## Cavia porcellus TPM3 (Uncharacterized protein)

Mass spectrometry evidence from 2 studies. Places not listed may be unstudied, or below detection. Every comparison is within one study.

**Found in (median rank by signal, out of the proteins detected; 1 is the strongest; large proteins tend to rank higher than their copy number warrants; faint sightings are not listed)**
- sclera	#89 of 6100 (1 study)
- cochlea	#75 of 1300 (1 study)
- choroid	#250 of 6700 (1 study)
- retina	#1800 of 6600 (1 study)